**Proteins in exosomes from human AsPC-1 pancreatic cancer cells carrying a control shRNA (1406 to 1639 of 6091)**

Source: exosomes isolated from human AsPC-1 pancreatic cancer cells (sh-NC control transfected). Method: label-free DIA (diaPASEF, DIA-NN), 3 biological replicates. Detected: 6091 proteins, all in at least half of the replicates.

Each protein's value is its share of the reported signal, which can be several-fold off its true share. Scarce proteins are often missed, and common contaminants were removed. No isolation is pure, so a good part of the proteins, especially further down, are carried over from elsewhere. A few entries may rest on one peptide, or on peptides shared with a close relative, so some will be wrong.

rank	gene	accession	protein	share (ppm)	seen in	usual location
1406	PRKCD	Q05655	Protein kinase C delta type	100	3/3	cytoplasm and perinuclear region
1407	RRP15	Q9Y3B9	RRP15-like protein	100	3/3	
1408	GLB1	P16278	Beta-galactosidase	100	3/3	lysosome and cytoplasm
1409	CALU	O43852	Calumenin	100	3/3	endoplasmic reticulum and Golgi
1410	GYG1	P46976	Glycogenin-1	100	3/3	cytoplasm and nucleus
1411	PTPN7	P35236	Tyrosine-protein phosphatase non-receptor type 7	100	3/3	cytoplasm and cytoskeleton
1412	LCP2	Q13094	Lymphocyte cytosolic protein 2	100	3/3	cytoplasm
1413	HNRNPLL	Q8WVV9	Heterogeneous nuclear ribonucleoprotein L-like	100	3/3	
1414	SURF4	O15260	Surfeit locus protein 4	100	3/3	endoplasmic reticulum and Golgi
1415	TCAF2	A6NFQ2	TRPM8 channel-associated factor 2	100	3/3	cell membrane
1416	SREK1IP1	Q8N9Q2	Protein SREK1IP1	100	3/3	
1417	ESYT1	Q9BSJ8	Extended synaptotagmin-1	100	3/3	endoplasmic reticulum and cell membrane
1418	BRIX1	Q8TDN6	Ribosome biogenesis protein BRX1 homolog	100	3/3	nucleus and nucleolus
1419	CAPRIN1	Q14444	Caprin-1	100	3/3	cytoplasm and cytoplasmic ribonucleoprotein granule
1420	HMGA2	P52926	High mobility group protein HMGI-C	100	3/3	nucleus
1421	UBE2Z	Q9H832	Ubiquitin-conjugating enzyme E2 Z	100	3/3	cytoplasm and nucleus
1422	LRRC59	Q96AG4	Leucine-rich repeat-containing protein 59	100	3/3	microsome membrane and endoplasmic reticulum
1423	PURB	Q96QR8	Transcriptional regulator protein Pur-beta	100	3/3	nucleus
1424	SLC30A1	Q9Y6M5	Proton-coupled zinc antiporter SLC30A1	99	3/3	cell membrane and basolateral cell membrane
1425	CADM1	Q9BY67	Cell adhesion molecule 1	99	3/3	cell membrane and synapse
1426	PPP3CA	Q08209	Protein phosphatase 3 catalytic subunit alpha	99	3/3	cytoplasm and cell membrane
1427	DVL2	O14641	Segment polarity protein dishevelled homolog DVL-2	99	3/3	cell membrane and cytoplasm
1428	GSPT2	Q8IYD1	Eukaryotic peptide chain release factor GTP-binding subunit ERF3B	99	3/3	cytoplasm
1429	MYG1	Q9HB07	MYG1 exonuclease	99	3/3	nucleus and nucleoplasm
1430	MOB4	Q9Y3A3	MOB-like protein phocein	99	3/3	cytoplasm and perinuclear region
1431	ABRAXAS2	Q15018	BRISC complex subunit Abraxas 2	99	3/3	cytoplasm and nucleus
1432	ST8SIA4	Q92187	CMP-N-acetylneuraminate-poly-alpha-2,8-sialyltransferase	99	3/3	Golgi and secreted
1433	CDK1	P06493	Cyclin-dependent kinase 1	99	3/3	nucleus and cytoplasm
1434	ATP6V1H	Q9UI12	V-type proton ATPase subunit H	98	3/3	cytoplasmic vesicle and clathrin-coated vesicle membrane
1435	ICAM3	P32942	Intercellular adhesion molecule 3	98	3/3	membrane
1436	SPARC	P09486	SPARC	98	3/3	secreted and extracellular space
1437	TNS3	Q68CZ2	Tensin-3	98	3/3	cell junction and focal adhesion
1438	GNG5	P63218	Guanine nucleotide-binding protein G(I)/G(S)/G(O) subunit gamma-5	98	3/3	cell membrane
1439	SAR1B	Q9Y6B6	Small COPII coat GTPase SAR1B	98	3/3	endoplasmic reticulum and Golgi
1440	DDAH2	O95865	Putative hydrolase DDAH2	98	3/3	cytoplasm and mitochondrion
1441	WDR5	P61964	WD repeat-containing protein 5	98	3/3	nucleus
1442	LARP1	Q6PKG0	La-related protein 1	98	3/3	cytoplasm and cytoplasmic granule
1443	CLU	P10909	Clusterin	98	3/3	secreted and cytoplasm
1444	GMPPA	Q96IJ6	Mannose-1-phosphate guanylyltransferase regulatory subunit alpha	98	3/3	cytoplasm
1445	CD209	Q9NNX6	CD209 antigen	98	3/3	cell membrane and secreted
1446	ACACA	Q13085	Acetyl-CoA carboxylase 1	97	3/3	cytoplasm and cytosol
1447	CNN2	Q99439	Calponin-2	97	3/3	
1448	OGT	O15294	UDP-N-acetylglucosamine--peptide N-acetylglucosaminyltransferase 110 kDa subunit	97	3/3	nucleus and cytoplasm
1449	WDR43	Q15061	WD repeat-containing protein 43	97	3/3	nucleus and nucleolus
1450	COPS3	Q9UNS2	COP9 signalosome complex subunit 3	97	3/3	cytoplasm and nucleus
1451	ACAT1	P24752	Acetyl-CoA acetyltransferase, mitochondrial	97	3/3	mitochondrion
1452	VAMP3	Q15836	Vesicle-associated membrane protein 3	97	3/3	early endosome membrane and recycling endosome membrane
1453	TM9SF2	Q99805	Transmembrane 9 superfamily member 2	97	3/3	endosome membrane and Golgi
1454	GSTM3	P21266	Glutathione S-transferase Mu 3	97	3/3	cytoplasm
1455	GRK2	P25098	Beta-adrenergic receptor kinase 1	97	3/3	cytoplasm and cell membrane
1456	CHD1	O14646	Chromodomain-helicase-DNA-binding protein 1	97	3/3	nucleus and cytoplasm
1457	UTP4	Q969X6	U3 small nucleolar RNA-associated protein 4 homolog	97	3/3	nucleus and nucleolus
1458	EMB	Q6PCB8	Embigin	96	3/3	cell membrane and synapse
1459	CTCF	P49711	Transcriptional repressor CTCF	96	3/3	nucleus and nucleoplasm
1460	ALDH1A3	P47895	Retinaldehyde dehydrogenase 3	96	3/3	cytoplasm
1461	F11R	Q9Y624	Junctional adhesion molecule A	96	3/3	cell junction and tight junction
1462	POLR2E	P19388	DNA-directed RNA polymerases I, II, and III subunit RPABC1	96	3/3	nucleus and nucleolus
1463	CLUH	O75153	Clustered mitochondria protein homolog	96	3/3	cytoplasm and cytoplasmic granule
1464	NUDT5	Q9UKK9	ADP-sugar pyrophosphatase	96	3/3	nucleus
1465	DLAT	P10515	Dihydrolipoyllysine-residue acetyltransferase component of pyruvate dehydrogenase complex, mitochondrial	96	3/3	mitochondrion
1466	ELMO2	Q96JJ3	Engulfment and cell motility protein 2	96	3/3	cytoplasm and cytosol
1467	LSG1	Q9H089	Large subunit GTPase 1 homolog	95	3/3	cytoplasm and endoplasmic reticulum
1468	SSBP1	Q04837	Single-stranded DNA-binding protein, mitochondrial	95	3/3	mitochondrion
1469	COMMD4	Q9H0A8	COMM domain-containing protein 4	95	3/3	cytoplasm and nucleus
1470	ARRB1	P49407	Beta-arrestin-1	95	3/3	cytoplasm and nucleus
1471	EDIL3	O43854	EGF-like repeat and discoidin I-like domain-containing protein 3	95	3/3	secreted
1472	CUTA	O60888	Protein CutA	95	3/3	
1473	CEACAM6	P40199	Cell adhesion molecule CEACAM6	95	3/3	cell membrane and apical cell membrane
1474	PYGB	P11216	Glycogen phosphorylase, brain form	95	3/3	
1475	DYNLT1	P63172	Dynein light chain Tctex-type 1	95	3/3	Golgi and cytoplasm
1476	PRPF38A	Q8NAV1	Pre-mRNA-splicing factor 38A	95	3/3	nucleus
1477	PLP2	Q04941	Proteolipid protein 2	95	3/3	membrane
1478	VDAC3	Q9Y277	Non-selective voltage-gated ion channel VDAC3	95	3/3	mitochondrion and membrane
1479	MPP1	Q00013	55 kDa erythrocyte membrane protein	95	3/3	cell membrane and cell projection
1480	BLVRB	P30043	Flavin reductase (NADPH)	95	3/3	cytoplasm
1481	MYO1B	O43795	Unconventional myosin-Ib	94	3/3	
1482	GPHN	Q9NQX3	Gephyrin	94	3/3	postsynaptic cell membrane and cell membrane
1483	LGALSL	Q3ZCW2	Galectin-related protein	94	3/3	
1484	NSFL1C	Q9UNZ2	NSFL1 cofactor p47	94	3/3	nucleus and Golgi
1485	SMARCB1	Q12824	SWI/SNF-related matrix-associated actin-dependent regulator of chromatin subfamily B member 1	94	3/3	nucleus
1486	ESYT2	A0FGR8	Extended synaptotagmin-2	94	3/3	cell membrane and endoplasmic reticulum
1487	ATP5PD	O75947	ATP synthase peripheral stalk subunit d, mitochondrial	94	3/3	mitochondrion
1488	C11orf54	Q9H0W9	Ester hydrolase C11orf54	93	3/3	nucleus and cytoplasm
1489	LAMTOR4	Q0VGL1	Ragulator complex protein LAMTOR4	93	3/3	lysosome
1490	C1QB	P02746	Complement C1q subcomponent subunit B	93	3/3	secreted and cell surface
1491	ATP6AP2	O75787	Renin receptor	93	3/3	endoplasmic reticulum and lysosome
1492	MICAL1	Q8TDZ2	[F-actin]-monooxygenase MICAL1	93	3/3	cytoplasm and cytoskeleton
1493	CTSZ	Q9UBR2	Cathepsin Z	93	3/3	lysosome
1494	USP7	Q93009	Ubiquitin carboxyl-terminal hydrolase 7	93	3/3	nucleus and cytoplasm
1495	SNRPA	P09012	U1 small nuclear ribonucleoprotein A	93	3/3	nucleus
1496	PLEKHB2	Q96CS7	Pleckstrin homology domain-containing family B member 2	93	3/3	recycling endosome membrane
1497	CD37	P11049	Leukocyte antigen CD37	93	3/3	cell membrane
1498	PRPS1	P60891	Ribose-phosphate pyrophosphokinase 1	93	3/3	
1499	TMED7	Q9Y3B3	Transmembrane emp24 domain-containing protein 7	93	3/3	endoplasmic reticulum and Golgi
1500	PDXK	O00764	Pyridoxal kinase	93	3/3	cytoplasm and cytosol
1501	RAB4A	P20338	Ras-related protein Rab-4A	93	3/3	membrane and cytoplasm
1502	SPG21	Q9NZD8	Maspardin	92	3/3	cytoplasm and cytosol
1503	AK1	P00568	Adenylate kinase isoenzyme 1	92	3/3	cytoplasm
1504	MTPN	P58546	Myotrophin	92	3/3	cytoplasm and nucleus
1505	MCM3	P25205	DNA replication licensing factor MCM3	92	3/3	nucleus and chromosome
1506	MAPKAPK2	P49137	MAP kinase-activated protein kinase 2	92	3/3	cytoplasm and nucleus
1507	NCF2	P19878	Neutrophil cytosol factor 2	92	3/3	cytoplasm
1508	MINK1	Q8N4C8	Misshapen-like kinase 1	92	3/3	cytoplasm and postsynaptic density
1509	ATP6AP1	Q15904	V-type proton ATPase subunit S1	92	3/3	endoplasmic reticulum and cytoplasmic vesicle
1510	ANKRD36B	Q8N2N9	Ankyrin repeat domain-containing protein 36B	92	2/3	
1511	BRCC3	P46736	Lys-63-specific deubiquitinase BRCC36	92	3/3	nucleus and cytoplasm
1512	RASA1	P20936	Ras GTPase-activating protein 1	92	3/3	cytoplasm
1513	TFPI2	P48307	Tissue factor pathway inhibitor 2	92	3/3	secreted
1514	ATP2B1	P20020	Plasma membrane calcium-transporting ATPase 1	91	3/3	cell membrane and basolateral cell membrane
1515	SMARCC2	Q8TAQ2	SWI/SNF complex subunit SMARCC2	91	3/3	nucleus
1516	COPS4	Q9BT78	COP9 signalosome complex subunit 4	91	3/3	cytoplasm and nucleus
1517	SYNGR2	O43760	Synaptogyrin-2	91	3/3	cytoplasmic vesicle membrane and cytoplasmic vesicle
1518	ELMO1	Q92556	Engulfment and cell motility protein 1	91	3/3	cytoplasm and cell membrane
1519	VAV1	P15498	Proto-oncogene vav	91	3/3	
1520	OXCT1	P55809	Succinyl-CoA:3-ketoacid coenzyme A transferase 1, mitochondrial	91	3/3	mitochondrion
1521	EIF3K	Q9UBQ5	Eukaryotic translation initiation factor 3 subunit K	91	3/3	nucleus and cytoplasm
1522	USP39	Q53GS9	Ubiquitin carboxyl-terminal hydrolase 39	91	3/3	nucleus
1523	EML4	Q9HC35	Echinoderm microtubule-associated protein-like 4	91	3/3	cytoplasm and cytoskeleton
1524	KBTBD11	O94819	Kelch repeat and BTB domain-containing protein 11	91	3/3	
1525	APOD	P05090	Apolipoprotein D	91	3/3	secreted
1526	NEK9	Q8TD19	Serine/threonine-protein kinase Nek9	91	3/3	cytoplasm and nucleus
1527	SF1	Q15637	Splicing factor 1	91	3/3	nucleus
1528	STAM	Q92783	Signal transducing adapter molecule 1	90	3/3	cytoplasm and early endosome membrane
1529	RAB32	Q13637	Ras-related protein Rab-32	90	3/3	mitochondrion and cytoplasmic vesicle
1530	SEMA4B	Q9NPR2	Semaphorin-4B	90	3/3	membrane
1531	FUBP1	Q96AE4	Far upstream element-binding protein 1	90	3/3	nucleus
1532	CARM1	Q86X55	Histone-arginine methyltransferase CARM1	90	3/3	nucleus and cytoplasm
1533	BTF3L4	Q96K17	Transcription factor BTF3 homolog 4	90	3/3	
1534	PSMD8	P48556	26S proteasome non-ATPase regulatory subunit 8	90	3/3	
1535	SPP1	P10451	Osteopontin	90	3/3	secreted
1536	VPS33A	Q96AX1	Vacuolar protein sorting-associated protein 33A	90	3/3	cytoplasmic vesicle and late endosome membrane
1537	CD58	P19256	Lymphocyte function-associated antigen 3	90	3/3	cell membrane
1538	TOLLIP	Q9H0E2	Toll-interacting protein	90	3/3	cytoplasm and endosome
1539	OBSCN	Q5VST9	Obscurin	90	3/3	cytoplasm and myofibril
1540	GOLPH3	Q9H4A6	Golgi phosphoprotein 3	90	3/3	Golgi and mitochondrion
1541	ARHGEF2	Q92974	Rho guanine nucleotide exchange factor 2	90	3/3	cytoplasm and cytoskeleton
1542	EDC4	Q6P2E9	Enhancer of mRNA-decapping protein 4	90	3/3	cytoplasm and p-body
1543	CAMK1	Q14012	Calcium/calmodulin-dependent protein kinase type 1	90	3/3	cytoplasm and nucleus
1544	EML2	O95834	Echinoderm microtubule-associated protein-like 2	90	3/3	cytoplasm and cytoskeleton
1545	EIF4A2	Q14240	Eukaryotic initiation factor 4A-II	89	3/3	
1546	DOCK2	Q92608	Dedicator of cytokinesis protein 2	89	3/3	endomembrane system and cytoplasm
1547	MGST2	Q99735	Microsomal glutathione S-transferase 2	89	3/3	endoplasmic reticulum and microsome membrane
1548	SON	P18583	Protein SON	89	3/3	nucleus
1549	CES2	O00748	Cocaine esterase	89	2/3	endoplasmic reticulum
1550	CTBP2	P56545	C-terminal-binding protein 2	89	3/3	nucleus and synapse
1551	ABR	Q12979	Active breakpoint cluster region-related protein	89	3/3	cell projection and dendritic spine
1552	CUL5	Q93034	Cullin-5	89	3/3	nucleus
1553	TUBB4A	P04350	Tubulin beta-4A chain	89	3/3	cytoplasm and cytoskeleton
1554	ZNF330	Q9Y3S2	Zinc finger protein 330	89	3/3	nucleus and nucleolus
1555	CYB5R3	P00387	NADH-cytochrome b5 reductase 3	89	3/3	endoplasmic reticulum and mitochondrion
1556	FERMT1	Q9BQL6	Fermitin family homolog 1	89	3/3	cytoplasm and cytoskeleton
1557	CFD	P00746	Complement factor D	88	3/3	secreted
1558	EIF6	P56537	Eukaryotic translation initiation factor 6	88	3/3	cytoplasm and nucleus
1559	PBDC1	Q9BVG4	Protein PBDC1	88	3/3	
1560	COPG2	Q9UBF2	Coatomer subunit gamma-2	88	3/3	cytoplasm and cytosol
1561	PDLIM1	O00151	PDZ and LIM domain protein 1	88	3/3	cytoplasm and cytoskeleton
1562	CD109	Q6YHK3	CD109 antigen	88	3/3	cell membrane
1563	PFDN6	O15212	Prefoldin subunit 6	88	3/3	
1564	SMC3	Q9UQE7	Structural maintenance of chromosomes protein 3	88	3/3	nucleus and chromosome
1565	IMPDH1	P20839	Inosine-5'-monophosphate dehydrogenase 1	88	3/3	cytoplasm and nucleus
1566	PLCG2	P16885	1-phosphatidylinositol 4,5-bisphosphate phosphodiesterase gamma-2	88	3/3	membrane raft
1567	MGAM	O43451	Maltase-glucoamylase	88	3/3	apical cell membrane
1568	RHBDF2	Q6PJF5	Inactive rhomboid protein 2	88	3/3	endoplasmic reticulum and cell membrane
1569	HAT1	O14929	Histone acetyltransferase type B catalytic subunit	88	3/3	nucleus and mitochondrion
1570	GMDS	O60547	GDP-mannose 4,6 dehydratase	88	3/3	
1571	BAG6	P46379	Large proline-rich protein BAG6	87	3/3	cytoplasm and cytosol
1572	MAP4K4	G5E948	non-specific serine/threonine protein kinase	87	3/3	
1573	PIP5K1C	O60331	Phosphatidylinositol 4-phosphate 5-kinase type-1 gamma	87	3/3	cell membrane and endomembrane system
1574	NDRG1	Q92597	Protein NDRG1	87	3/3	cytoplasm and cytosol
1575	GCN1	Q92616	Stalled ribosome sensor GCN1	87	3/3	cytoplasm
1576	MYO1D	O94832	Unconventional myosin-Id	87	3/3	cytoplasm and perikaryon
1577	SMPDL3B	Q92485	Acid sphingomyelinase-like phosphodiesterase 3b	87	2/3	secreted and cell membrane
1578	KLC1	Q07866	Kinesin light chain 1	87	3/3	cell projection and growth cone
1579	NCF1B	A6NI72	Putative neutrophil cytosol factor 1B	87	3/3	cytoplasm
1580	HDGFL2	Q7Z4V5	Hepatoma-derived growth factor-related protein 2	87	3/3	nucleus and cytoplasm
1581	SNX1	Q13596	Sorting nexin-1	87	3/3	endosome membrane and Golgi
1582	GNPDA1	P46926	Glucosamine-6-phosphate deaminase 1	87	3/3	cytoplasm
1583	CELF1	Q92879	CUGBP Elav-like family member 1	87	3/3	nucleus and cytoplasm
1584	PLSCR1	O15162	Phospholipid scramblase 1	87	3/3	cell membrane and nucleus
1585	ROCK1	Q13464	Rho-associated protein kinase 1	86	3/3	cytoplasm and cytoskeleton
1586	METAP2	P50579	Methionine aminopeptidase 2	86	3/3	cytoplasm
1587	CLNS1A	P54105	Methylosome subunit pICln	86	3/3	cytoplasm and cytosol
1588	CBR1	P16152	Carbonyl reductase [NADPH] 1	86	3/3	cytoplasm
1589	GMPR	P36959	GMP reductase 1	86	3/3	
1590	RANGAP1	P46060	Ran GTPase-activating protein 1	86	3/3	cytoplasm and nucleus
1591	SMARCD2	Q92925	SWI/SNF-related matrix-associated actin-dependent regulator of chromatin subfamily D member 2	86	3/3	nucleus
1592	RRAGA	Q7L523	Ras-related GTP-binding protein A	86	3/3	cytoplasm and nucleus
1593	GRAP	Q13588	GRB2-related adapter protein	86	3/3	membrane and synapse
1594	PLCB3	Q01970	1-phosphatidylinositol 4,5-bisphosphate phosphodiesterase beta-3	86	3/3	cytoplasm and membrane
1595	MUC6	Q6W4X9	Mucin-6	86	3/3	secreted
1596	DOK3	Q7L591	Docking protein 3	85	3/3	cytoplasm and cell membrane
1597	DNAJB1	P25685	DnaJ homolog subfamily B member 1	85	3/3	cytoplasm and nucleus
1598	FDPS	P14324	Farnesyl pyrophosphate synthase	85	3/3	cytoplasm
1599	ESD	P10768	S-formylglutathione hydrolase	85	3/3	cytoplasm and cytoplasmic vesicle
1600	PALS2	Q9NZW5	Protein PALS2	85	3/3	membrane
1601	PSMG2	Q969U7	Proteasome assembly chaperone 2	85	3/3	nucleus
1602	LTA4H	P09960	Leukotriene A-4 hydrolase	85	3/3	cytoplasm
1603	UBA6	A0AVT1	Ubiquitin-like modifier-activating enzyme 6	85	3/3	
1604	A1BG	P04217	Alpha-1B-glycoprotein	85	3/3	secreted
1605	PHB1	P35232	Prohibitin 1	85	3/3	mitochondrion and nucleus
1606	GTPBP1	O00178	GTP-binding protein 1	85	3/3	cytoplasm
1607	MAPRE2	Q15555	Microtubule-associated protein RP/EB family member 2	85	3/3	cytoplasm and cytoskeleton
1608	PTPN12	Q05209	Tyrosine-protein phosphatase non-receptor type 12	85	3/3	cytoplasm and cell junction
1609	DENND10	Q8TCE6	DENN domain-containing protein 10	85	3/3	late endosome
1610	RHAG	Q02094	Ammonium transporter Rh type A	85	3/3	membrane
1611	CCAR2	Q8N163	Cell cycle and apoptosis regulator protein 2	85	3/3	nucleus and cytoplasm
1612	H1-3	P16402	Histone H1.3	85	3/3	nucleus and chromosome
1613	ACSL1	P33121	Long-chain-fatty-acid--CoA ligase 1	85	3/3	mitochondrion and peroxisome
1614	HNRNPH3	P31942	Heterogeneous nuclear ribonucleoprotein H3	84	3/3	nucleus
1615	NCAM2	O15394	Neural cell adhesion molecule 2	84	3/3	cell membrane
1616	FCGRT	P55899	IgG receptor FcRn large subunit p51	84	3/3	cell membrane and endosome membrane
1617	ADAM9	Q13443	Disintegrin and metalloproteinase domain-containing protein 9	84	3/3	cell membrane and secreted
1618	LRRFIP1	Q32MZ4	Leucine-rich repeat flightless-interacting protein 1	84	3/3	nucleus and cytoplasm
1619	SNF8	Q96H20	Vacuolar-sorting protein SNF8	84	3/3	cytoplasm and endosome membrane
1620	SMARCA4	P51532	SWI/SNF-related matrix-associated actin-dependent regulator of chromatin subfamily A member 4	84	3/3	nucleus
1621	CSF1R	P07333	Macrophage colony-stimulating factor 1 receptor	84	3/3	cell membrane
1622	RUFY1	Q96T51	RUN and FYVE domain-containing protein 1	84	3/3	early endosome membrane
1623	LHFPL2	Q6ZUX7	LHFPL tetraspan subfamily member 2 protein	84	3/3	membrane
1624	RAP2C	Q9Y3L5	Ras-related protein Rap-2c	84	3/3	cytoplasm and recycling endosome membrane
1625	RFTN1	Q14699	Raftlin	84	3/3	cell membrane and cytoplasm
1626	STX3	Q13277	Syntaxin-3	84	3/3	apical cell membrane and nucleus
1627	NAPG	Q99747	Gamma-soluble NSF attachment protein	84	3/3	membrane and Golgi
1628	SSR4	P51571	Translocon-associated protein subunit delta	83	3/3	endoplasmic reticulum
1629	TLR2	O60603	Toll-like receptor 2	83	3/3	membrane and cytoplasmic vesicle
1630	NAT10	Q9H0A0	RNA cytidine acetyltransferase	83	3/3	nucleus and nucleolus
1631	TIMM13	Q9Y5L4	Mitochondrial import inner membrane translocase subunit Tim13	83	3/3	mitochondrion
1632	GSK3B	P49841	Glycogen synthase kinase-3 beta	83	3/3	cytoplasm and nucleus
1633	NSA2	O95478	Ribosome biogenesis protein NSA2 homolog	83	3/3	nucleus and nucleolus
1634	NUMB	P49757	Protein numb homolog	83	3/3	cell membrane and endosome membrane
1635	ATL3	Q6DD88	Atlastin-3	83	3/3	endoplasmic reticulum
1636	XRN2	Q9H0D6	5'-3' exoribonuclease 2	83	3/3	nucleus and nucleolus
1637	COX5B	P10606	Cytochrome c oxidase subunit 5B, mitochondrial	83	3/3	mitochondrion
1638	NAMPT	P43490	Nicotinamide phosphoribosyltransferase	83	3/3	nucleus and cytoplasm
1639	WDFY1	Q8IWB7	WD repeat and FYVE domain-containing protein 1	83	3/3	early endosome